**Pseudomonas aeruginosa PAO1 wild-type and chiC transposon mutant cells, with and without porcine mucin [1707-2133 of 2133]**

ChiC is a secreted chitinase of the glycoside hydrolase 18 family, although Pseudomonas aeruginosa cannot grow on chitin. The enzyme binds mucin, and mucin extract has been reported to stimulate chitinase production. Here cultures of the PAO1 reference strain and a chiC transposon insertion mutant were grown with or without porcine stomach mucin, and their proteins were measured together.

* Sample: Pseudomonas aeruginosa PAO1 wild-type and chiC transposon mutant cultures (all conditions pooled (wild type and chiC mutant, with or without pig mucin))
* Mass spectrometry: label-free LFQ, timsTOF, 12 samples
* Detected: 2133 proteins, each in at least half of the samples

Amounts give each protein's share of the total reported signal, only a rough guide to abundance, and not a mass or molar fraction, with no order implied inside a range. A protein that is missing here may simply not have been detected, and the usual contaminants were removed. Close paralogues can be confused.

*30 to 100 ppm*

| Symbol | Description |
| --- | --- |
| algW | Probable periplasmic serine endoprotease DegP-like |
| amgS | Histidine kinase |
| ampDh2 | N-acetylmuramoyl-L-alanine amidase |
| atsA | Arylsulfatase |
| fadH1 | 2,4-dienoyl-CoA reductase FadH1 |
| glpE | Thiosulfate sulfurtransferase GlpE |
| gluQ | Glutamyl-Q tRNA(Asp) synthetase |
| PA0599 | DUF3530 family protein |
| PA0623 | Probable bacteriophage protein |
| PA0804 | Probable oxidoreductase |
| PA0863 | Probable oxidoreductase |
| PA0953 | Probable thioredoxin |
| PA0981 | Uncharacterized protein |
| PA1188 | CoA transferase |
| PA1628 | Probable 3-hydroxyacyl-CoA dehydrogenase |
| PA1645 | DUF5086 domain-containing protein |
| PA1766 | ATP-grasp domain-containing protein |
| PA2381 | DUF1654 domain-containing protein |
| PA2607 | Sulfurtransferase complex subunit TusB |
| PA2761 | Transmembrane protein |
| PA2841 | Probable enoyl-CoA hydratase/isomerase |
| PA3070 | MoxR family ATPase |
| PA3248 | N-acetyltransferase domain-containing protein |
| PA3425 | Cupin_3 domain-containing protein |
| PA3694 | Lipoprotein |
| PA3699 | Probable transcriptional regulator |
| PA3733 | CoA transferase |
| PA3765 | DUF2239 family protein |
| PA4029 | VTT domain-containing protein |
| PA4188 | Dihydrodipicolinate synthase family protein |
| PA4222 | Probable ATP-binding component of ABC transporter |
| PA4317 | Transmembrane protein |
| PA4328 | UspA domain-containing protein |
| PA4689 | Mce/MlaD domain-containing protein |
| PA4702 | Pentapeptide repeat-containing protein |
| PA5465 | CENP-V/GFA domain-containing protein |
| PA5533 | NADH:ubiquinone oxidoreductase |
| PA5546 | PKS_MT domain-containing protein |
| psrA | Transcriptional regulator PsrA |
| queC | 7-cyano-7-deazaguanine synthase |
| rsgA | Small ribosomal subunit biogenesis GTPase RsgA |
| tolA | Tol-Pal system protein TolA |
| tusC | Protein TusC homolog |
| ung | Uracil-DNA glycosylase |

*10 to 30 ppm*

| Gene name | Protein name |
| --- | --- |
| ampDh3 | N-acetylmuramoyl-L-alanine amidase |
| amrZ | Transcription factor AmrZ |
| ansA | L-asparaginase I |
| aotQ | Arginine/ornithine transport protein AotQ |
| argP | HTH-type transcriptional regulator ArgP |
| atuG | Putative short chain dehydrogenase involved in catabolism of citronellol |
| bauR | HTH-type transcriptional activator BauR |
| betA | Oxygen-dependent choline dehydrogenase |
| betI | HTH-type transcriptional regulator BetI |
| bglX | Periplasmic beta-glucosidase |
| bioF | 8-amino-7-oxononanoate synthase |
| blc | Outer membrane lipoprotein Blc |
| cbpA | cAMP-binding protein A |
| ccmA | Cytochrome c biogenesis ATP-binding export protein CcmA |
| ccmE | Cytochrome c-type biogenesis protein CcmE |
| ccmH | Cytochrome c-type biogenesis protein CcmH |
| chpA | Histidine kinase |
| cmoA | Carboxy-S-adenosyl-L-methionine synthase |
| cmoB | tRNA U34 carboxymethyltransferase |
| cobB2 | NAD-dependent protein deacylase 2 |
| cobL | Precorrin-6Y C(5,15)-methyltransferase [decarboxylating] |
| cobO | Corrinoid adenosyltransferase |
| cobP | Bifunctional adenosylcobalamin biosynthesis protein CobP |
| cpg2 | Carboxypeptidase G2 |
| ctpM | Methyl-accepting chemotaxis protein CtpM |
| cysNC | Bifunctional enzyme CysN/CysC |
| dauA | FAD-dependent catabolic D-arginine dehydrogenase DauA |
| desT | DesT |
| dgcA | DgcA, Dimethylglycine catabolism |
| dnaA | Chromosomal replication initiator protein DnaA |
| dnaE | DNA polymerase III subunit alpha |
| dnaQ | DNA polymerase III subunit epsilon |
| dnaX | DNA polymerase III subunit gamma/tau |
| dnr | Transcriptional regulator Dnr |
| dsdA | Probable D-serine dehydratase |
| dusA | tRNA-dihydrouridine(20/20a) synthase |
| earP | Protein-arginine rhamnosyltransferase |
| era | GTPase Era |
| erdR | Response regulator ErdR |
| fadD2 | Long-chain-fatty-acid--CoA ligase |
| fecA | Fe(III) dicitrate transport protein FecA |
| fgtA | Flagellar glycosyl transferase, FgtA |
| fimX | FimX |
| fiuA | Ferrichrome receptor FiuA |
| fleN | Antiactivator FleN |
| fleQ | Transcriptional regulator FleQ |
| flgD | Basal-body rod modification protein FlgD |
| flgI | Flagellar P-ring protein |
| fliS | Flagellar secretion chaperone FliSB |
| folE1 | GTP cyclohydrolase 1 1 |
| folM | Dihydromonapterin reductase, FolM |
| fpvB | Second ferric pyoverdine receptor FpvB |
| ftsE | Cell division ATP-binding protein FtsE |
| ftsI | Peptidoglycan D,D-transpeptidase FtsI |
| ftsX | Cell division protein FtsX |
| ftsY | Signal recognition particle receptor FtsY |
| gbcA | Glycine betaine monooxygenase oxygenase subunit |
| gdhA | Glutamate dehydrogenase |
| glmR | GlmR transcriptional regulator |
| glpD | Glycerol-3-phosphate dehydrogenase |
| glpQ | Glycerophosphoryl diester phosphodiesterase, periplasmic |
| gltD | Glutamate synthase small chain |
| hemA | Glutamyl-tRNA reductase |
| hflD | High frequency lysogenization protein HflD homolog |
| hpcC | 5-carboxy-2-hydroxymuconate semialdehyde dehydrogenase |
| hpcD | 5-carboxymethyl-2-hydroxymuconate isomerase |
| hutC | Histidine utilization repressor |
| ispA | Geranyltranstransferase |
| ispD | 2-C-methyl-D-erythritol 4-phosphate cytidylyltransferase |
| lapA | Alkaline phosphatase L |
| lepA | Elongation factor 4 |
| lhpL | Bifunctional trans-3-hydroxy-L-proline dehydratase/2-epimerase |
| ligA | DNA ligase |
| lptC | Lipopolysaccharide export system protein LptC |
| lpxB | Lipid-A-disaccharide synthase |
| lpxO1 | Lipopolysaccharide biosynthetic protein LpxO1 |
| mcpB | Methyl-accepting chemotaxis protein McpB |
| mcpN | Methyl-accepting chemotaxis protein McpN |
| metR | HTH-type transcriptional regulator MetR |
| metXS | Homoserine O-succinyltransferase |
| mfd | Transcription-repair-coupling factor |
| miaB | tRNA-2-methylthio-N(6)-dimethylallyladenosine synthase |
| mnmE | tRNA modification GTPase MnmE |
| mnmG | tRNA uridine 5-carboxymethylaminomethyl modification enzyme MnmG |
| moeA1 | Molybdopterin molybdenumtransferase |
| motA | Chemotaxis protein MotA |
| motB | Chemotaxis protein MotB |
| mrcB | Penicillin-binding protein 1B |
| mreC | Cell shape-determining protein MreC |
| murE | UDP-N-acetylmuramoyl-L-alanyl-D-glutamate--2,6-diaminopimelate ligase |
| murI | Glutamate racemase |
| mutS | DNA mismatch repair protein MutS |
| narJ | Respiratory nitrate reductase delta chain |
| narL | Two-component response regulator NarL |
| nfxB | HTH-type transcriptional regulator NfxB |
| nirH | Siroheme decarboxylase NirH subunit |
| nosL | NosL protein |
| nqrB | Na(+)-translocating NADH-quinone reductase subunit B |
| opdC | Histidine porin OpdC |
| opdP | Glycine-glutamate dipeptide porin OpdP |
| PA0007 | Cytochrome c domain-containing protein |
| PA0011 | Probable 2-OH-lauroyltransferase |
| PA0049 | Uncharacterized protein PA0049 |
| PA0057 | Lactamase_B domain-containing protein |
| PA0071 | FGE-sulfatase domain-containing protein |
| PA0116 | HTH hxlR-type domain-containing protein |
| PA0126 | Lipoprotein |
| PA0159 | Probable transcriptional regulator |
| PA0164 | Probable gamma-glutamyltranspeptidase |
| PA0171 | ATP-binding protein |
| PA0200 | DUF3079 domain-containing protein |
| PA0225 | Probable transcriptional regulator |
| PA0277 | Peptidase_M48 domain-containing protein |
| PA0305 | Penicillin acylase family protein |
| PA0323 | Probable binding protein component of ABC transporter |
| PA0389 | Methionine biosynthesis protein MetW |
| PA0404 | Putative pre-16S rRNA nuclease |
| PA0418 | Uncharacterized protein |
| PA0461 | PlsC domain-containing protein |
| PA0469 | PPM-type phosphatase domain-containing protein |
| PA0484 | Glycine cleavage system transcriptional repressor |
| PA0495 | AHS1 domain-containing protein |
| PA0533 | Probable transcriptional regulator |
| PA0558 | Methyltransf_11 domain-containing protein |
| PA0578 | GatB/YqeY domain-containing protein |
| PA0586 | SpoVR family protein |
| PA0769 | DUF4845 domain-containing protein |
| PA0784 | Probable transcriptional regulator |
| PA0803 | VOC domain-containing protein |
| PA0813 | Aminotran_5 domain-containing protein |
| PA0834 | PlsC domain-containing protein |
| PA0926 | Uncharacterized protein |
| PA0935 | Nucleoside triphosphate pyrophosphohydrolase |
| PA0938 | Chain-length determining protein |
| PA0961 | Probable cold-shock protein |
| PA1005 | Putative beta-barrel assembly-enhancing protease |
| PA1036 | Uncharacterized protein |
| PA1048 | Probable outer membrane protein |
| PA1069 | Tetratricopeptide repeat protein |
| PA1075 | DUF2288 domain-containing protein |
| PA1112 | GSDH domain-containing protein |
| PA1117 | Uncharacterized protein |
| PA1128 | Probable transcriptional regulator |
| PA1193 | DNA-3-methyladenine glycosylase I |
| PA1195 | N(G),N(G)-dimethylarginine dimethylaminohydrolase |
| PA1201 | Probable transcriptional regulator |
| PA1222 | Membrane-bound lytic murein transglycosylase A |
| PA1241 | Probable transcriptional regulator |
| PA1315 | Probable transcriptional regulator |
| PA1404 | Uncharacterized protein |
| PA1429 | Probable cation-transporting P-type ATPase |
| PA1441 | Flg_hook domain-containing protein |
| PA1501 | AP_endonuc_2 domain-containing protein |
| PA1551 | Probable ferredoxin |
| PA1602 | Probable oxidoreductase |
| PA1629 | Probable enoyl-CoA hydratase/isomerase |
| PA1640 | PNPLA domain-containing protein |
| PA1654 | Probable aminotransferase |
| PA1752 | 2-dehydropantoate 2-reductase |
| PA1760 | Probable transcriptional regulator |
| PA1769 | Putative phosphoenolpyruvate synthase regulatory protein |
| PA1887 | Secreted protein |
| PA1941 | Cytochrome c domain-containing protein |
| PA1944 | ATP-grasp domain-containing protein |
| PA2020 | Probable transcriptional regulator |
| PA2190 | Glucose starvation-inducible protein B |
| PA2196 | Probable transcriptional regulator |
| PA2266 | Probable cytochrome c |
| PA2271 | Acetyltransferase PA2271 |
| PA2384 | Transcriptional repressor |
| PA2393 | Probable dipeptidase |
| PA2404 | Thiamine pyrophosphate-binding protein |
| PA2417 | Probable transcriptional regulator |
| PA2451 | Esterase |
| PA2463 | POTRA domain-containing protein |
| PA2497 | Probable transcriptional regulator |
| PA2525 | Probable outer membrane protein |
| PA2528 | Probable Resistance-Nodulation-Cell Division (RND) efflux membrane fusion protein |
| PA2531 | Probable aminotransferase |
| PA2555 | Probable AMP-binding enzyme |
| PA2557 | Probable AMP-binding enzyme |
| PA2567 | Cyclic di-GMP phosphodiesterase PA2567 |
| PA2580 | Flavodoxin_2 domain-containing protein |
| PA2581 | Lipoprotein |
| PA2592 | Putrescine/agmatine-binding protein |
| PA2599 | PBPb domain-containing protein |
| PA2610 | GST C-terminal domain-containing protein |
| PA2631 | Probable acetyl transferase |
| PA2633 | Secretin_N domain-containing protein |
| PA2668 | Uncharacterized protein |
| PA2713 | HTH hxlR-type domain-containing protein |
| PA2730 | HrgA protein |
| PA2745 | Probable hydrolase |
| PA2805 | Chromosome partitioning protein ParA |
| PA2817 | Dehydrogenase |
| PA2857 | Probable ATP-binding component of ABC transporter |
| PA2897 | Probable transcriptional regulator |
| PA2982 | Biopolymer transporter ExbD |
| PA2988 | Lipoprotein-releasing ABC transporter permease subunit |
| PA2993 | FAD:protein FMN transferase |
| PA3009 | Uncharacterized protein |
| PA3010 | PasA protein |
| PA3046 | DUF469 domain-containing protein |
| PA3054 | Peptidase_M14 domain-containing protein |
| PA3076 | Alpha/beta hydrolase |
| PA3080 | PSII_BNR domain-containing protein |
| PA3110 | SPOR domain-containing protein |
| PA3122 | Probable transcriptional regulator |
| PA3124 | Probable transcriptional regulator |
| PA3239 | VacJ family lipoprotein |
| PA3240 | Putative quercetin 2,3-dioxygenase PA3240 |
| PA3349 | Probable chemotaxis protein |
| PA3350 | Flagella basal body P-ring formation protein FlgA |
| PA3415 | Dihydrolipoamide acetyltransferase component of pyruvate dehydrogenase complex |
| PA3421 | DUF1329 domain-containing protein |
| PA3441 | Probable molybdopterin-binding protein |
| PA3455 | Polyphosphate:AMP phosphotransferase |
| PA3466 | Probable ATP-dependent RNA helicase |
| PA3470 | Nudix hydrolase domain-containing protein |
| PA3515 | Methyltranfer_dom domain-containing protein |
| PA3535 | Probable serine protease |
| PA3598 | CN hydrolase domain-containing protein |
| PA3670 | ABC_transp_aux domain-containing protein |
| PA3672 | Probable ATP-binding component of ABC transporter |
| PA3682 | Isocitrate lyase/phosphoenolpyruvate mutase family protein |
| PA3685 | t(6)A37 threonylcarbamoyladenosine biosynthesis protein TsaB |
| PA3690 | Probable metal-transporting P-type ATPase |
| PA3697 | Flavohemoglobin expression-modulating QEGLA motif protein |
| PA3717 | Peptidyl-prolyl cis-trans isomerase |
| PA3729 | Flotillin family protein |
| PA3827 | LPS export ABC transporter permease LptG |
| PA3849 | Nucleoid-associated protein PA3849 |
| PA3889 | Glycine-betaine-binding protein |
| PA3943 | SagB/ThcOx family dehydrogenase |
| PA4026 | Probable acetyltransferase |
| PA4049 | PBPb domain-containing protein |
| PA4121 | FAA_hydrolase domain-containing protein |
| PA4122 | FAA_hydrolase domain-containing protein |
| PA4154 | SH3b domain-containing protein |
| PA4182 | FMN-binding negative transcriptional regulator |
| PA4290 | Probable chemotaxis transducer |
| PA4349 | Acyl-CoA dehydrogenase |
| PA4360 | Chromosome segregation ATPase |
| PA4369 | LemA family protein |
| PA4390 | Peptide chain release factor RF-3 |
| PA4394 | Small-conductance mechanosensitive channel |
| PA4455 | Intermembrane phospholipid transport system permease protein MlaE |
| PA4571 | Probable cytochrome c |
| PA4579 | DUF4105 domain-containing protein |
| PA4618 | XdhC family protein |
| PA4624 | POTRA domain-containing protein |
| PA4656 | TIGR01777 family protein |
| PA4686 | Chromosome partitioning protein ParA |
| PA4718 | SecDF P1 head subdomain domain-containing protein |
| PA4772 | Probable ferredoxin |
| PA4786 | Probable short-chain dehydrogenase |
| PA4788 | MaoC-like domain-containing protein |
| PA4841 | Uncharacterized Nudix hydrolase PA4841 |
| PA4914 | Probable transcriptional regulator |
| PA4955 | HDOD domain-containing protein |
| PA4998 | Toluene tolerance protein |
| PA5001 | Spore protein YkvP/CgeB glycosyl transferase-like domain-containing protein |
| PA5006 | Serine/threonine protein kinase |
| PA5008 | Heptose kinase |
| PA5027 | UspA domain-containing protein |
| PA5048 | Probable nuclease |
| PA5104 | HutD family protein |
| PA5133 | Peptidase_M23 domain-containing protein |
| PA5145 | DAO domain-containing protein |
| PA5152 | Probable ATP-binding component of ABC transporter |
| PA5186 | Probable iron-containing alcohol dehydrogenase |
| PA5221 | Probable FAD-dependent monooxygenase |
| PA5234 | Probable oxidoreductase |
| PA5269 | Uncharacterized protein |
| PA5270 | PBPb domain-containing protein |
| PA5333 | DUF4870 domain-containing protein |
| PA5364 | Probable two-component response regulator |
| PA5395 | Nuclear transport factor 2 family protein |
| PA5433 | N-acetyltransferase domain-containing protein |
| PA5438 | Probable transcriptional regulator |
| PA5440 | Probable peptidase |
| PA5445 | Probable coenzyme A transferase |
| PA5446 | YjiS-like domain-containing protein |
| PA5459 | Methyltransf_11 domain-containing protein |
| PA5518 | Probable potassium efflux transporter |
| PA5522 | Probable glutamine synthetase |
| parE | DNA topoisomerase 4 subunit B |
| pchC | Pyochelin biosynthetic protein PchC |
| pchR | Regulatory protein PchR |
| pcm | Protein-L-isoaspartate O-methyltransferase |
| pctC | Methyl-accepting chemotaxis protein PctC |
| pelC | PelC |
| phoP | Two-component response regulator PhoP |
| phoU | Phosphate-specific transport system accessory protein PhoU homolog |
| pilB | Type IV pilus assembly ATPase PilB |
| pilC | Type IV pilus assembly protein PilC |
| pilV | Type 4 fimbrial biogenesis protein PilV |
| pilX | Type 4 fimbrial biogenesis protein PilX |
| pilY2 | Type 4 fimbrial biogenesis protein PilY2 |
| pirA | Ferric enterobactin receptor PirA |
| pobA | p-hydroxybenzoate hydroxylase |
| ppgL | Periplasmic gluconolactonase, PpgL |
| prfA | Peptide chain release factor 1 |
| priA | Primosomal protein N |
| proB | Glutamate 5-kinase |
| pslA | PslA |
| pslG | PslG |
| pstB | Phosphate import ATP-binding protein PstB |
| ptxS | HTH-type transcriptional regulator PtxS |
| pvdF | Pyoverdine synthetase F |
| queA | S-adenosylmethionine:tRNA ribosyltransferase-isomerase |
| ratA | Ribosome association toxin RatA |
| recR | Recombination protein RecR |
| rhlR | HTH-type quorum-sensing regulator RhlR |
| rlmG | Ribosomal RNA large subunit methyltransferase G |
| rlmM | Ribosomal RNA large subunit methyltransferase M |
| rmd | GDP-6-deoxy-D-mannose reductase |
| rpmE2 | Large ribosomal subunit protein bL31B |
| rpoN | RNA polymerase sigma-54 factor |
| rppH | RNA pyrophosphohydrolase |
| rsmA | Ribosomal RNA small subunit methyltransferase A |
| selU | tRNA 2-selenouridine synthase |
| senC | SenC |
| soxA | Sarcosine oxidase alpha subunit |
| soxB | Sarcosine oxidase beta subunit |
| spuB | Probable glutamine synthetase |
| tag | DNA-3-methyladenine glycosidase I |
| tagJ | Type VI secretion system accessory component TagJ |
| tlpQ | Methyl-accepting chemotaxis protein TlpQ |
| tpm | Thiopurine S-methyltransferase |
| trhO | tRNA uridine(34) hydroxylase |
| trkA | Trk system potassium uptake protein TrkA |
| trmB | tRNA (guanine-N(7)-)-methyltransferase |
| trmJ | tRNA (cytidine/uridine-2-O-)-methyltransferase TrmJ |
| tsaD | tRNA N6-adenosine threonylcarbamoyltransferase |
| tssC1 | Type VI secretion system sheath protein TssC1 |
| tusA | Sulfur carrier protein TusA |
| ubiH | UbiH protein |
| ubiJ | Ubiquinone biosynthesis accessory factor UbiJ |
| vgrG1a | Type VI secretion system spike protein VgrG1a |
| vgrG1c | Type VI secretion system spike protein VgrG1c |
| wbpJ | Probable glycosyl transferase WbpJ |
| wspA | Probable chemotaxis transducer |
| xcpQ | Secretin XcpQ |
| xdhA | Xanthine dehydrogenase |
| xdhB | Xanthine dehydrogenase |
| xseA | Exodeoxyribonuclease 7 large subunit |
| ybeY | Endoribonuclease YbeY |
| zapE | Cell division protein ZapE |

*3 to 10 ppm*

| Gene name | Name |
| --- | --- |
| fliI | Flagellum-specific ATP synthase |
| gbcB | Glycine betaine monooxygenase reductase subunit |
| lysP | Lysine-specific permease |
| mltB1 | Soluble and membrane-bound lytic transglycosylase |
| PA0134 | Guanine deaminase |
| PA0157 | Probable Resistance-Nodulation-Cell Division (RND) efflux membrane fusion protein |
| PA0203 | Probable binding protein component of ABC transporter |
| PA0457 | Zn_protease domain-containing protein |
| PA0941 | Thioredoxin-like_fold domain-containing protein |
| PA1200 | O-methyltransferase |
| PA1226 | Probable transcriptional regulator |
| PA1314 | DUF4440 domain-containing protein |
| PA1807 | Probable ATP-binding component of ABC transporter |
| PA1832 | Probable protease |
| PA1890 | Probable glutathione S-transferase |
| PA1995 | MmcQ/YjbR family DNA-binding protein |
| PA2021 | DUF3203 family protein |
| PA2373 | Phage_base_V domain-containing protein |
| PA2682 | Dienelactone hydrolase family protein |
| PA2756 | Uncharacterized protein |
| PA2920 | Probable chemotaxis transducer |
| PA2955 | DUF4823 domain-containing protein |
| PA3534 | Probable oxidoreductase |
| PA4174 | Probable transcriptional regulator |
| PA4697 | DUF4124 domain-containing protein |
| PA5007 | Lipopolysaccharide kinase |
| PA5109 | DUF924 domain-containing protein |
| PA5187 | Probable acyl-CoA dehydrogenase |
| PA5283 | Probable transcriptional regulator |
| PA5506 | HTH rpiR-type domain-containing protein |
| plpD | Patatin-like protein, PlpD |
| potA | Spermidine/putrescine import ATP-binding protein PotA |
| pvdL | PvdL |
| radA | DNA repair protein RadA |